Title: Caenorhabditis elegans unc-85 Probable histone chaperone asf-1

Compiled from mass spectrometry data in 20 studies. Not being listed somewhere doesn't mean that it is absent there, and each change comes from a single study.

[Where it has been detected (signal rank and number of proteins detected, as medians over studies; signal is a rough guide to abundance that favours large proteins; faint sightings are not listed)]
embryo — #830 of 1900 (1 study)
whole organism — #1400 of 4100 (6 studies, 830 to 2400)
whole body — #1700 of 5100 (7 studies, 530 to 2000)
gravid adult — #1400 of 3400 (1 study)
whole animal — #2000 of 5000 (3 studies, 690 to 2200)
gonad — #1600 of 2500 (1 study)
L4 larva — #2600 of 6000 (1 study)
young adult — #3800 of 5400 (1 study)

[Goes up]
whole adult C. elegans worms | day 5 vs day 1 of adulthood, wild type | 1.6-fold (n=4)
whole adult C. elegans worms | day 15 vs day 1 of adulthood, wild type | 1.6-fold (n=4)
whole adult Caenorhabditis elegans worms fed E. coli HT115 | adult day 12 vs adult day 2, both control RNAi | 1.5-fold (n=5)
1-day-old adult Caenorhabditis elegans wild-type worms | cisplatin (300 ug/ml, 6 h) vs untreated | 1.4-fold (n=4)

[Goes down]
whole adult C. elegans worms | daf-2(e1370) vs wild type, both at day 15 of adulthood | 1.8-fold (n=4)

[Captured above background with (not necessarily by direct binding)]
oligo(dT) pull-downs from young adult vhl-1(ok161) mutant Caenorhabditis elegans worms | UV-crosslinked vs non-crosslinked oligo(dT) capture, vhl-1(ok161) mutant | quantified only in vhl-1 crosslinked (n=2)